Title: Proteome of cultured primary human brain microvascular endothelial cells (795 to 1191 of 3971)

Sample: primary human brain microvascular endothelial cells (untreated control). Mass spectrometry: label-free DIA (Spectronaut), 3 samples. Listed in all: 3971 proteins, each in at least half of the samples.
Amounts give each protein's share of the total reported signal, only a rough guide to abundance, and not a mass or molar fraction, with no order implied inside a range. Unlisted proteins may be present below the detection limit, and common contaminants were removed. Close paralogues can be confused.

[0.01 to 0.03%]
{"symbol": "ABCB11", "protein name": "Bile salt export pump"}
{"symbol": "ACAA2", "protein name": "3-ketoacyl-CoA thiolase, mitochondrial"}
{"symbol": "ACACA", "protein name": "Acetyl-CoA carboxylase 1"}
{"symbol": "ACSL3", "protein name": "Fatty acid CoA ligase Acsl3"}
{"symbol": "ADAR", "protein name": "Double-stranded RNA-specific adenosine deaminase"}
{"symbol": "AGPS", "protein name": "Alkyldihydroxyacetonephosphate synthase, peroxisomal"}
{"symbol": "AHNAK2", "protein name": "Protein AHNAK2"}
{"symbol": "AIFM1", "protein name": "Apoptosis-inducing factor 1, mitochondrial"}
{"symbol": "AIMP1", "protein name": "Aminoacyl tRNA synthase complex-interacting multifunctional protein 1"}
{"symbol": "AK1", "protein name": "Adenylate kinase isoenzyme 1"}
{"symbol": "AK2", "protein name": "Adenylate kinase 2, mitochondrial"}
{"symbol": "AK3", "protein name": "GTP:AMP phosphotransferase AK3, mitochondrial"}
{"symbol": "ALDH1A1", "protein name": "Aldehyde dehydrogenase 1A1"}
{"symbol": "ALDH7A1", "protein name": "Alpha-aminoadipic semialdehyde dehydrogenase"}
{"symbol": "ALDH9A1", "protein name": "4-trimethylaminobutyraldehyde dehydrogenase"}
{"symbol": "ALYREF", "protein name": "THO complex subunit 4"}
{"symbol": "AP1M1", "protein name": "AP-1 complex subunit mu-1"}
{"symbol": "ARHGDIA", "protein name": "Rho GDP-dissociation inhibitor 1"}
{"symbol": "ARHGDIB", "protein name": "Rho GDP-dissociation inhibitor 2"}
{"symbol": "ARHGEF2", "protein name": "Rho guanine nucleotide exchange factor 2"}
{"symbol": "ARL8B", "protein name": "ADP-ribosylation factor-like protein 8B"}
{"symbol": "ARPC1A", "protein name": "Actin-related protein 2/3 complex subunit 1A"}
{"symbol": "ARPC3", "protein name": "Actin-related protein 2/3 complex subunit 3"}
{"symbol": "ASNA1", "protein name": ""}
{"symbol": "ATP5D", "protein name": ""}
{"symbol": "ATP5H", "protein name": ""}
{"symbol": "ATP5I", "protein name": ""}
{"symbol": "ATP5J", "protein name": ""}
{"symbol": "ATXN10", "protein name": "Ataxin-10"}
{"symbol": "ATXN2L", "protein name": "Ataxin-2-like protein"}
{"symbol": "BCAP31", "protein name": "B-cell receptor-associated protein 31"}
{"symbol": "BLVRA", "protein name": "Biliverdin reductase A"}
{"symbol": "BOLA2", "protein name": "BolA-like protein 2"}
{"symbol": "BTF3", "protein name": "Transcription factor BTF3"}
{"symbol": "BUB3", "protein name": "Mitotic checkpoint protein BUB3"}
{"symbol": "BZW2", "protein name": "eIF5-mimic protein 1"}
{"symbol": "CAPRIN1", "protein name": "Caprin-1"}
{"symbol": "CARS", "protein name": ""}
{"symbol": "CBX3", "protein name": "Chromobox protein homolog 3"}
{"symbol": "CD151", "protein name": "CD151 antigen"}
{"symbol": "CIAPIN1", "protein name": "Anamorsin"}
{"symbol": "CKAP5", "protein name": "Cytoskeleton-associated protein 5"}
{"symbol": "CLTB", "protein name": "Clathrin light chain B"}
{"symbol": "CLUH", "protein name": "Clustered mitochondria protein homolog"}
{"symbol": "CNN2", "protein name": "Calponin-2"}
{"symbol": "CNN3", "protein name": "Calponin-3"}
{"symbol": "CNOT1", "protein name": "CCR4-NOT transcription complex subunit 1"}
{"symbol": "COX6B1", "protein name": "Cytochrome c oxidase subunit 6B1"}
{"symbol": "CPNE1", "protein name": "Copine-1"}
{"symbol": "CPNE3", "protein name": "Copine-3"}
{"symbol": "CPSF6", "protein name": "Cleavage and polyadenylation specificity factor subunit 6"}
{"symbol": "CRTAP", "protein name": "Cartilage-associated protein"}
{"symbol": "CSNK2A1", "protein name": "Casein kinase II subunit alpha"}
{"symbol": "CTPS1", "protein name": "CTP synthase 1"}
{"symbol": "CTSZ", "protein name": "Cathepsin Z"}
{"symbol": "CYC1", "protein name": "Cytochrome c1, heme protein, mitochondrial"}
{"symbol": "DAZAP1", "protein name": "DAZ-associated protein 1"}
{"symbol": "DDAH1", "protein name": "N(G),N(G)-dimethylarginine dimethylaminohydrolase 1"}
{"symbol": "DDX19A", "protein name": "ATP-dependent RNA helicase DDX19A"}
{"symbol": "DDX42", "protein name": "ATP-dependent RNA helicase DDX42"}
{"symbol": "DDX6", "protein name": "Probable ATP-dependent RNA helicase DDX6"}
{"symbol": "DNAJB11", "protein name": "DnaJ homolog subfamily B member 11"}
{"symbol": "DNAJB4", "protein name": "DnaJ homolog subfamily B member 4"}
{"symbol": "DSTN", "protein name": "Destrin"}
{"symbol": "DUT", "protein name": "Deoxyuridine 5'-triphosphate nucleotidohydrolase, mitochondrial"}
{"symbol": "DYNC1LI1", "protein name": "Cytoplasmic dynein 1 light intermediate chain 1"}
{"symbol": "DYNC1LI2", "protein name": "Cytoplasmic dynein 1 light intermediate chain 2"}
{"symbol": "ECI2", "protein name": "Enoyl-CoA delta isomerase 2"}
{"symbol": "EFHD2", "protein name": "EF-hand domain-containing protein D2"}
{"symbol": "EHD3", "protein name": "EH domain-containing protein 3"}
{"symbol": "EIF2S2", "protein name": "Eukaryotic translation initiation factor 2 subunit 2"}
{"symbol": "EIF3D", "protein name": "Eukaryotic translation initiation factor 3 subunit D"}
{"symbol": "EIF3F", "protein name": "Eukaryotic translation initiation factor 3 subunit F"}
{"symbol": "EIF3H", "protein name": "Eukaryotic translation initiation factor 3 subunit H"}
{"symbol": "EIF3J", "protein name": "Eukaryotic translation initiation factor 3 subunit J"}
{"symbol": "ELOB", "protein name": "Elongin-B"}
{"symbol": "EMC1", "protein name": "ER membrane protein complex subunit 1"}
{"symbol": "EMD", "protein name": "Emerin"}
{"symbol": "EOGT", "protein name": "EGF domain-specific O-linked N-acetylglucosamine transferase"}
{"symbol": "EPB41L3", "protein name": "Band 4.1-like protein 3"}
{"symbol": "ERAP1", "protein name": "Endoplasmic reticulum aminopeptidase 1"}
{"symbol": "ETHE1", "protein name": "Persulfide dioxygenase ETHE1, mitochondrial"}
{"symbol": "EWSR1", "protein name": "RNA-binding protein EWS"}
{"symbol": "F11R", "protein name": "Junctional adhesion molecule A"}
{"symbol": "FERMT2", "protein name": "Fermitin family homolog 2"}
{"symbol": "FKBP10", "protein name": "Peptidyl-prolyl cis-trans isomerase FKBP10"}
{"symbol": "FKBP3", "protein name": "Peptidyl-prolyl cis-trans isomerase FKBP3"}
{"symbol": "FLOT2", "protein name": "Flotillin-2"}
{"symbol": "GALK1", "protein name": "Galactokinase"}
{"symbol": "GIGYF2", "protein name": "GRB10-interacting GYF protein 2"}
{"symbol": "GLOD4", "protein name": "Glyoxalase domain-containing protein 4"}
{"symbol": "GNA13", "protein name": "Guanine nucleotide-binding protein subunit alpha-13"}
{"symbol": "GNS", "protein name": "N-acetylglucosamine-6-sulfatase"}
{"symbol": "GOT1", "protein name": "Aspartate aminotransferase, cytoplasmic"}
{"symbol": "GPD2", "protein name": "Glycerol-3-phosphate dehydrogenase, mitochondrial"}
{"symbol": "GPS1", "protein name": "COP9 signalosome complex subunit 1"}
{"symbol": "GRB2", "protein name": "Growth factor receptor-bound protein 2"}
{"symbol": "GRHPR", "protein name": "Glyoxylate reductase/hydroxypyruvate reductase"}
{"symbol": "GRN", "protein name": "Progranulin"}
{"symbol": "GSR", "protein name": "Glutathione reductase, mitochondrial"}
{"symbol": "GSTK1", "protein name": "Glutathione S-transferase kappa 1"}
{"symbol": "H2AFY", "protein name": ""}
{"symbol": "HEBP2", "protein name": "Heme-binding protein 2"}
{"symbol": "HECTD1", "protein name": "E3 ubiquitin-protein ligase HECTD1"}
{"symbol": "HINT1", "protein name": "Adenosine 5'-monophosphoramidase HINT1"}
{"symbol": "HIST2H2AB", "protein name": ""}
{"symbol": "HMGA1", "protein name": "High mobility group protein HMG-I/HMG-Y"}
{"symbol": "HMGB2", "protein name": "High mobility group protein B2"}
{"symbol": "HNRNPAB", "protein name": "Heterogeneous nuclear ribonucleoprotein A/B"}
{"symbol": "HNRNPH3", "protein name": "Heterogeneous nuclear ribonucleoprotein H3"}
{"symbol": "HSD17B12", "protein name": "Very-long-chain 3-oxoacyl-CoA reductase"}
{"symbol": "IDE", "protein name": "Insulin-degrading enzyme"}
{"symbol": "IFI16", "protein name": "Gamma-interferon-inducible protein 16"}
{"symbol": "IGF2BP1", "protein name": "Insulin-like growth factor 2 mRNA-binding protein 1"}
{"symbol": "IMPDH1", "protein name": "Inosine-5'-monophosphate dehydrogenase 1"}
{"symbol": "ITGA6", "protein name": "Integrin alpha-6"}
{"symbol": "ITGAV", "protein name": "Integrin alpha-V"}
{"symbol": "JPT2", "protein name": "Jupiter microtubule associated homolog 2"}
{"symbol": "KHDRBS1", "protein name": "KH domain-containing, RNA-binding, signal transduction-associated protein 1"}
{"symbol": "KIF5C", "protein name": "Kinesin heavy chain isoform 5C"}
{"symbol": "KLC2", "protein name": "Kinesin light chain 2"}
{"symbol": "KPNA3", "protein name": "Importin subunit alpha-4"}
{"symbol": "KPNA4", "protein name": "Importin subunit alpha-3"}
{"symbol": "LARP1", "protein name": "La-related protein 1"}
{"symbol": "LBR", "protein name": "Delta(14)-sterol reductase LBR"}
{"symbol": "LIMA1", "protein name": "LIM domain and actin-binding protein 1"}
{"symbol": "LONP1", "protein name": "Lon protease homolog, mitochondrial"}
{"symbol": "LSM3", "protein name": "U6 snRNA-associated Sm-like protein LSm3"}
{"symbol": "LSS", "protein name": "Lanosterol synthase"}
{"symbol": "LUZP1", "protein name": "Leucine zipper protein 1"}
{"symbol": "MAGED2", "protein name": "Melanoma-associated antigen D2"}
{"symbol": "MAGOH/MAGOHB", "protein name": "Protein mago nashi homolog"}
{"symbol": "MAP2K1", "protein name": "Dual specificity mitogen-activated protein kinase kinase 1"}
{"symbol": "MARCKSL1", "protein name": "MARCKS-related protein"}
{"symbol": "MAT2B", "protein name": "Methionine adenosyltransferase 2 subunit beta"}
{"symbol": "MCM2", "protein name": "DNA replication licensing factor MCM2"}
{"symbol": "MCM3", "protein name": "DNA replication licensing factor MCM3"}
{"symbol": "MCM5", "protein name": "DNA replication licensing factor MCM5"}
{"symbol": "MCM7", "protein name": "DNA replication licensing factor MCM7"}
{"symbol": "MESDC2", "protein name": ""}
{"symbol": "MICALL1", "protein name": "MICAL-like protein 1"}
{"symbol": "MTA2", "protein name": "Metastasis-associated protein MTA2"}
{"symbol": "MTAP", "protein name": "S-methyl-5'-thioadenosine phosphorylase"}
{"symbol": "MTCH2", "protein name": "Mitochondrial carrier homolog 2"}
{"symbol": "MYLK", "protein name": "Myosin light chain kinase, smooth muscle"}
{"symbol": "MYO9B", "protein name": "Unconventional myosin-IXb"}
{"symbol": "NCLN", "protein name": "BOS complex subunit NCLN"}
{"symbol": "NNT", "protein name": "NAD(P) transhydrogenase, mitochondrial"}
{"symbol": "NQO1", "protein name": "NAD(P)H dehydrogenase [quinone] 1"}
{"symbol": "NRP1", "protein name": "Neuropilin-1"}
{"symbol": "NSUN2", "protein name": "RNA cytosine C(5)-methyltransferase NSUN2"}
{"symbol": "NUDC", "protein name": "Nuclear migration protein nudC"}
{"symbol": "NUDT21", "protein name": "Cleavage and polyadenylation specificity factor subunit 5"}
{"symbol": "NUP98", "protein name": "Nuclear pore complex protein Nup98-Nup96"}
{"symbol": "PAFAH1B1", "protein name": "Platelet-activating factor acetylhydrolase IB subunit beta"}
{"symbol": "PARP4", "protein name": "Protein mono-ADP-ribosyltransferase PARP4"}
{"symbol": "PCMT1", "protein name": "Protein-L-isoaspartate(D-aspartate) O-methyltransferase"}
{"symbol": "PDAP1", "protein name": "28 kDa heat- and acid-stable phosphoprotein"}
{"symbol": "PDHA1", "protein name": "Pyruvate dehydrogenase E1 component subunit alpha, somatic form, mitochondrial"}
{"symbol": "PDHB", "protein name": "Pyruvate dehydrogenase E1 component subunit beta, mitochondrial"}
{"symbol": "PFKL", "protein name": "ATP-dependent 6-phosphofructokinase, liver type"}
{"symbol": "PGM1", "protein name": "Phosphoglucomutase-1"}
{"symbol": "PHGDH", "protein name": "D-3-phosphoglycerate dehydrogenase"}
{"symbol": "PITRM1", "protein name": "Presequence protease, mitochondrial"}
{"symbol": "PLAA", "protein name": "Phospholipase A-2-activating protein"}
{"symbol": "PMPCB", "protein name": "Mitochondrial-processing peptidase subunit beta"}
{"symbol": "POTEJ", "protein name": "POTE ankyrin domain family member J"}
{"symbol": "PREP", "protein name": "Prolyl endopeptidase"}
{"symbol": "PRKACB", "protein name": "cAMP-dependent protein kinase catalytic subunit beta"}
{"symbol": "PROSC", "protein name": ""}
{"symbol": "PRPF6", "protein name": "Pre-mRNA-processing factor 6"}
{"symbol": "PSAT1", "protein name": "Phosphoserine aminotransferase"}
{"symbol": "PSMB3", "protein name": "Proteasome subunit beta type-3"}
{"symbol": "PSMB7", "protein name": "Proteasome subunit beta type-7"}
{"symbol": "PSMD4", "protein name": "26S proteasome non-ATPase regulatory subunit 4"}
{"symbol": "PSMD9", "protein name": "26S proteasome non-ATPase regulatory subunit 9"}
{"symbol": "PTMA", "protein name": "Prothymosin alpha"}
{"symbol": "PXN", "protein name": "Paxillin"}
{"symbol": "PYGM", "protein name": "Glycogen phosphorylase, muscle form"}
{"symbol": "QKI", "protein name": "KH domain-containing RNA-binding protein QKI"}
{"symbol": "RAB14", "protein name": "Ras-related protein Rab-14"}
{"symbol": "RAB35", "protein name": "Ras-related protein Rab-35"}
{"symbol": "RAB5B", "protein name": "Ras-related protein Rab-5B"}
{"symbol": "RAB5C", "protein name": "Ras-related protein Rab-5C"}
{"symbol": "RAI14", "protein name": "Ankycorbin"}
{"symbol": "RALA", "protein name": "Ras-related protein Ral-A"}
{"symbol": "RALB", "protein name": "Ras-related protein Ral-B"}
{"symbol": "RALY", "protein name": "RNA-binding protein Raly"}
{"symbol": "RANBP1", "protein name": "Ran-specific GTPase-activating protein"}
{"symbol": "RAP1GDS1", "protein name": "Rap1 GTPase-GDP dissociation stimulator 1"}
{"symbol": "RBBP7", "protein name": "Histone-binding protein RBBP7"}
{"symbol": "RBM25", "protein name": "RNA-binding protein 25"}
{"symbol": "RBM39", "protein name": "RNA-binding protein 39"}
{"symbol": "RCC1", "protein name": "Regulator of chromosome condensation"}
{"symbol": "RECQL", "protein name": "ATP-dependent DNA helicase Q1"}
{"symbol": "RELA", "protein name": "Transcription factor p65"}
{"symbol": "RPL19", "protein name": "Large ribosomal subunit protein eL19"}
{"symbol": "RPL23A", "protein name": "Large ribosomal subunit protein uL23"}
{"symbol": "RPS21", "protein name": "Small ribosomal subunit protein eS21"}
{"symbol": "RRM2", "protein name": "Ribonucleoside-diphosphate reductase subunit M2"}
{"symbol": "SAFB", "protein name": "Scaffold attachment factor B1"}
{"symbol": "SAR1A", "protein name": "Small COPII coat GTPase SAR1A"}
{"symbol": "SARNP", "protein name": "SAP domain-containing ribonucleoprotein"}
{"symbol": "SCP2", "protein name": "Sterol carrier protein 2"}
{"symbol": "SCRN1", "protein name": "Secernin-1"}
{"symbol": "SDCBP", "protein name": "Syntenin-1"}
{"symbol": "SEC22B", "protein name": "Vesicle-trafficking protein SEC22b"}
{"symbol": "SEC24D", "protein name": "Protein transport protein Sec24D"}
{"symbol": "SERPINB8", "protein name": "Serpin B8"}
{"symbol": "SERPINE1", "protein name": "Plasminogen activator inhibitor 1"}
{"symbol": "SF3A1", "protein name": "Splicing factor 3A subunit 1"}
{"symbol": "SF3B6", "protein name": "Splicing factor 3B subunit 6"}
{"symbol": "SFXN1", "protein name": "Sideroflexin-1"}
{"symbol": "SH3GLB1", "protein name": "Endophilin-B1"}
{"symbol": "SLC25A24", "protein name": "Mitochondrial adenyl nucleotide antiporter SLC25A24"}
{"symbol": "SLC3A2", "protein name": "Amino acid transporter heavy chain SLC3A2"}
{"symbol": "SLIRP", "protein name": "SRA stem-loop-interacting RNA-binding protein, mitochondrial"}
{"symbol": "SNRNP70", "protein name": "U1 small nuclear ribonucleoprotein 70 kDa"}
{"symbol": "SPCS3", "protein name": "Signal peptidase complex subunit 3"}
{"symbol": "SPTLC1", "protein name": "Serine palmitoyltransferase 1"}
{"symbol": "SRI", "protein name": "Sorcin"}
{"symbol": "SRP72", "protein name": "Signal recognition particle subunit SRP72"}
{"symbol": "SRP9", "protein name": "Signal recognition particle 9 kDa protein"}
{"symbol": "SRPRB", "protein name": "Signal recognition particle receptor subunit beta"}
{"symbol": "SRSF6", "protein name": "Serine/arginine-rich splicing factor 6"}
{"symbol": "SRSF9", "protein name": "Serine/arginine-rich splicing factor 9"}
{"symbol": "STAT3", "protein name": "Signal transducer and activator of transcription 3"}
{"symbol": "STAU1", "protein name": "Double-stranded RNA-binding protein Staufen homolog 1"}
{"symbol": "STT3A", "protein name": "Dolichyl-diphosphooligosaccharide--protein glycosyltransferase subunit STT3A"}
{"symbol": "STX7", "protein name": "Syntaxin-7"}
{"symbol": "SUB1", "protein name": "Activated RNA polymerase II transcriptional coactivator p15"}
{"symbol": "SUGT1", "protein name": "Protein SGT1 homolog"}
{"symbol": "SYNE1", "protein name": "Nesprin-1"}
{"symbol": "SYNE2", "protein name": "Nesprin-2"}
{"symbol": "TARDBP", "protein name": "TAR DNA-binding protein 43"}
{"symbol": "TIMM44", "protein name": "Mitochondrial import inner membrane translocase subunit TIM44"}
{"symbol": "TJP1", "protein name": "Tight junction protein 1"}
{"symbol": "TM9SF2", "protein name": "Transmembrane 9 superfamily member 2"}
{"symbol": "TMEM214", "protein name": "Transmembrane protein 214"}
{"symbol": "TMX1", "protein name": "Thioredoxin-related transmembrane protein 1"}
{"symbol": "TNKS1BP1", "protein name": "182 kDa tankyrase-1-binding protein"}
{"symbol": "TOP1", "protein name": "DNA topoisomerase 1"}
{"symbol": "TOP2A", "protein name": "DNA topoisomerase 2-alpha"}
{"symbol": "TOR1AIP1", "protein name": "Torsin-1A-interacting protein 1"}
{"symbol": "TPM1", "protein name": "Tropomyosin alpha-1 chain"}
{"symbol": "TRIM25", "protein name": "E3 ubiquitin/ISG15 ligase TRIM25"}
{"symbol": "TRIOBP", "protein name": "TRIO and F-actin-binding protein"}
{"symbol": "TST", "protein name": "Thiosulfate sulfurtransferase"}
{"symbol": "TUBA1C", "protein name": "Tubulin alpha-1C chain"}
{"symbol": "TWF1", "protein name": "Twinfilin-1"}
{"symbol": "TXLNA", "protein name": "Alpha-taxilin"}
{"symbol": "TXN", "protein name": "Thioredoxin"}
{"symbol": "TXNL1", "protein name": "Thioredoxin-like protein 1"}
{"symbol": "U2AF2", "protein name": "Splicing factor U2AF 65 kDa subunit"}
{"symbol": "UBA2", "protein name": "SUMO-activating enzyme subunit 2"}
{"symbol": "UBA6", "protein name": "Ubiquitin-like modifier-activating enzyme 6"}
{"symbol": "UBAP2L", "protein name": "Ubiquitin-associated protein 2-like"}
{"symbol": "UBE2D2", "protein name": "Ubiquitin-conjugating enzyme E2 D2"}
{"symbol": "UBE2K", "protein name": "Ubiquitin-conjugating enzyme E2 K"}
{"symbol": "UBR4", "protein name": "E3 ubiquitin-protein ligase UBR4"}
{"symbol": "UFM1", "protein name": "Ubiquitin-fold modifier 1"}
{"symbol": "UGP2", "protein name": "UTP--glucose-1-phosphate uridylyltransferase"}
{"symbol": "USP7", "protein name": "Ubiquitin carboxyl-terminal hydrolase 7"}
{"symbol": "VDAC3", "protein name": "Non-selective voltage-gated ion channel VDAC3"}
{"symbol": "VPS26A", "protein name": "Vacuolar protein sorting-associated protein 26A"}
{"symbol": "VPS29", "protein name": "Vacuolar protein sorting-associated protein 29"}
{"symbol": "VPS36", "protein name": "Vacuolar protein-sorting-associated protein 36"}
{"symbol": "VPS4B", "protein name": "Vacuolar protein sorting-associated protein 4B"}
{"symbol": "XPO1", "protein name": "Exportin-1"}
{"symbol": "YES1", "protein name": "Tyrosine-protein kinase Yes"}
{"symbol": "ZC3HAV1", "protein name": "Zinc finger CCCH-type antiviral protein 1"}
{"symbol": "ZNF185", "protein name": "Zinc finger protein 185"}

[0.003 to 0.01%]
{"gene": "ACADM", "name": "Medium-chain specific acyl-CoA dehydrogenase, mitochondrial"}
{"gene": "ACBD3", "name": "Golgi resident protein GCP60"}
{"gene": "ALDH16A1", "name": "Aldehyde dehydrogenase family 16 member A1"}
{"gene": "AP3S1", "name": "AP-3 complex subunit sigma-1"}
{"gene": "APEH", "name": "Acylamino-acid-releasing enzyme"}
{"gene": "ARL6IP5", "name": "PRA1 family protein 3"}
{"gene": "BAG3", "name": "BAG family molecular chaperone regulator 3"}
{"gene": "BAX", "name": "Apoptosis regulator BAX"}
{"gene": "BCAR1", "name": "Breast cancer anti-estrogen resistance protein 1"}
{"gene": "BCAT1", "name": "Branched-chain-amino-acid aminotransferase, cytosolic"}
{"gene": "BGN", "name": "Biglycan"}
{"gene": "CDK1", "name": "Cyclin-dependent kinase 1"}
{"gene": "CHMP4B", "name": "Charged multivesicular body protein 4b"}
{"gene": "CHP1", "name": "Calcineurin B homologous protein 1"}
{"gene": "COPG2", "name": "Coatomer subunit gamma-2"}
{"gene": "CORO7", "name": "Coronin-7"}
{"gene": "CPT1A", "name": "Carnitine O-palmitoyltransferase 1, liver isoform"}
{"gene": "CSNK2A2", "name": "Casein kinase II subunit alpha'"}
{"gene": "CTBP1", "name": "C-terminal-binding protein 1"}
{"gene": "DDX46", "name": "Probable ATP-dependent RNA helicase DDX46"}
{"gene": "DHRS4", "name": "Dehydrogenase/reductase SDR family member 4"}
{"gene": "DKC1", "name": "H/ACA ribonucleoprotein complex subunit DKC1"}
{"gene": "DNAJB1", "name": "DnaJ homolog subfamily B member 1"}
{"gene": "DNAJC3", "name": "DnaJ homolog subfamily C member 3"}
{"gene": "DYNLRB1", "name": "Dynein light chain roadblock-type 1"}
{"gene": "EDC4", "name": "Enhancer of mRNA-decapping protein 4"}
{"gene": "EIF3G", "name": "Eukaryotic translation initiation factor 3 subunit G"}
{"gene": "EIF3K", "name": "Eukaryotic translation initiation factor 3 subunit K"}
{"gene": "EIF4A2", "name": "Eukaryotic initiation factor 4A-II"}
{"gene": "EIF5", "name": "Eukaryotic translation initiation factor 5"}
{"gene": "EXOC4", "name": "Exocyst complex component 4"}
{"gene": "FAM120A", "name": "Constitutive coactivator of PPAR-gamma-like protein 1"}
{"gene": "FARSA", "name": "Phenylalanine--tRNA ligase alpha subunit"}
{"gene": "FEN1", "name": "Flap endonuclease 1"}
{"gene": "FTO", "name": "Alpha-ketoglutarate-dependent dioxygenase FTO"}
{"gene": "GAA", "name": "Lysosomal alpha-glucosidase"}
{"gene": "GBA", "name": ""}
{"gene": "GLB1", "name": "Beta-galactosidase"}
{"gene": "GMPR2", "name": "GMP reductase 2"}
{"gene": "GNA11", "name": "Guanine nucleotide-binding protein subunit alpha-11"}
{"gene": "GORASP2", "name": "Golgi reassembly-stacking protein 2"}
{"gene": "H2AFZ", "name": ""}
{"gene": "HMGB3", "name": "High mobility group protein B3"}
{"gene": "HMOX1", "name": "Heme oxygenase 1"}
{"gene": "HNRNPA0", "name": "Heterogeneous nuclear ribonucleoprotein A0"}
{"gene": "HP1BP3", "name": "Heterochromatin protein 1-binding protein 3"}
{"gene": "IST1", "name": "IST1 homolog"}
{"gene": "ITGB3", "name": "Integrin beta-3"}
{"gene": "JAK1", "name": "Tyrosine-protein kinase JAK1"}
{"gene": "KLC1", "name": "Kinesin light chain 1"}
{"gene": "KPNA6", "name": "Importin subunit alpha-7"}
{"gene": "LAS1L", "name": "Ribosomal biogenesis protein LAS1L"}
{"gene": "LIMS1", "name": "LIM and senescent cell antigen-like-containing domain protein 1"}
{"gene": "LSM8", "name": "U6 snRNA-associated Sm-like protein LSm8"}
{"gene": "MCM4", "name": "DNA replication licensing factor MCM4"}
{"gene": "MLEC", "name": "Malectin"}
{"gene": "MRPL12", "name": "Large ribosomal subunit protein bL12m"}
{"gene": "MTPN", "name": "Myotrophin"}
{"gene": "MYDGF", "name": "Myeloid-derived growth factor"}
{"gene": "MYO6", "name": "Unconventional myosin-VI"}
{"gene": "NAE1", "name": "NEDD8-activating enzyme E1 regulatory subunit"}
{"gene": "NDUFA4", "name": "Cytochrome c oxidase subunit NDUFA4"}
{"gene": "NDUFA5", "name": "NADH dehydrogenase [ubiquinone] 1 alpha subcomplex subunit 5"}
{"gene": "NDUFB10", "name": "NADH dehydrogenase [ubiquinone] 1 beta subcomplex subunit 10"}
{"gene": "NDUFS2", "name": "NADH dehydrogenase [ubiquinone] iron-sulfur protein 2, mitochondrial"}
{"gene": "NOP56", "name": "Nucleolar protein 56"}
{"gene": "NUP155", "name": "Nuclear pore complex protein Nup155"}
{"gene": "OCIAD1", "name": "OCIA domain-containing protein 1"}
{"gene": "OXSR1", "name": "Serine/threonine-protein kinase OSR1"}
{"gene": "PCNP", "name": "PEST proteolytic signal-containing nuclear protein"}
{"gene": "PCYT1A", "name": "Choline-phosphate cytidylyltransferase A"}
{"gene": "PFKM", "name": "ATP-dependent 6-phosphofructokinase, muscle type"}
{"gene": "PLCG1", "name": "1-phosphatidylinositol 4,5-bisphosphate phosphodiesterase gamma-1"}
{"gene": "PLD3", "name": "5'-3' exonuclease PLD3"}
{"gene": "POR", "name": "NADPH--cytochrome P450 reductase"}
{"gene": "PPP1R12A", "name": "Protein phosphatase 1 regulatory subunit 12A"}
{"gene": "PRMT5", "name": "Protein arginine N-methyltransferase 5"}
{"gene": "PRPS1", "name": "Ribose-phosphate pyrophosphokinase 1"}
{"gene": "PTGR1", "name": "Prostaglandin reductase 1"}
{"gene": "PTPA", "name": "Serine/threonine-protein phosphatase 2A activator"}
{"gene": "PTPN1", "name": "Tyrosine-protein phosphatase non-receptor type 1"}
{"gene": "RAB10", "name": "Ras-related protein Rab-10"}
{"gene": "RABGGTA", "name": "Geranylgeranyl transferase type-2 subunit alpha"}
{"gene": "RAC2", "name": "Ras-related C3 botulinum toxin substrate 2"}
{"gene": "RBM4", "name": "RNA-binding protein 4"}
{"gene": "ROCK2", "name": "Rho-associated protein kinase 2"}
{"gene": "RPL36A", "name": "Large ribosomal subunit protein eL42"}
{"gene": "RPS23", "name": "Small ribosomal subunit protein uS12"}
{"gene": "RPS27", "name": "Small ribosomal subunit protein eS27"}
{"gene": "RTCB", "name": "RNA-splicing ligase RtcB homolog"}
{"gene": "SCAMP3", "name": "Secretory carrier-associated membrane protein 3"}
{"gene": "SEC23IP", "name": "SEC23-interacting protein"}
{"gene": "sept.06", "name": ""}
{"gene": "sept.11", "name": ""}
{"gene": "SLC25A11", "name": "Mitochondrial 2-oxoglutarate/malate carrier protein"}
{"gene": "SNX1", "name": "Sorting nexin-1"}
{"gene": "SNX6", "name": "Sorting nexin-6"}
{"gene": "SPAG9", "name": "C-Jun-amino-terminal kinase-interacting protein 4"}
{"gene": "SRRT", "name": "Serrate RNA effector molecule homolog"}
{"gene": "SSR3", "name": "Translocon-associated protein subunit gamma"}
{"gene": "SUCLG1", "name": "Succinate--CoA ligase [ADP/GDP-forming] subunit alpha, mitochondrial"}
{"gene": "SUPT5H", "name": "Transcription elongation factor SPT5"}
{"gene": "TBCB", "name": "Tubulin-folding cofactor B"}
{"gene": "TIAL1", "name": "Nucleolysin TIAR"}
{"gene": "TM9SF3", "name": "Transmembrane 9 superfamily member 3"}
{"gene": "TMED10", "name": "Transmembrane emp24 domain-containing protein 10"}
{"gene": "TMLHE", "name": "Trimethyllysine dioxygenase, mitochondrial"}
{"gene": "TMX3", "name": "Protein disulfide-isomerase TMX3"}
{"gene": "TOMM34", "name": "Mitochondrial import receptor subunit TOM34"}
{"gene": "TOP2B", "name": "DNA topoisomerase 2-beta"}
{"gene": "TP53BP1", "name": "TP53-binding protein 1"}
{"gene": "TRA2B", "name": "Transformer-2 protein homolog beta"}
{"gene": "TSPO", "name": ""}
{"gene": "TTLL12", "name": "Tubulin--tyrosine ligase-like protein 12"}
{"gene": "UBA3", "name": "NEDD8-activating enzyme E1 catalytic subunit"}
{"gene": "UQCRH", "name": "Cytochrome b-c1 complex subunit 6, mitochondrial"}
{"gene": "UROD", "name": "Uroporphyrinogen decarboxylase"}
{"gene": "USP14", "name": "Ubiquitin carboxyl-terminal hydrolase 14"}
{"gene": "USP9X", "name": "Ubiquitin carboxyl-terminal hydrolase 9X"}
{"gene": "VAMP3", "name": "Vesicle-associated membrane protein 3"}
{"gene": "VASP", "name": "Vasodilator-stimulated phosphoprotein"}
{"gene": "WASF2", "name": "Actin-binding protein WASF2"}
{"gene": "WDR77", "name": "Methylosome protein WDR77"}
{"gene": "YBX1", "name": "Y-box-binding protein 1"}
{"gene": "YTHDF3", "name": "YTH domain-containing family protein 3"}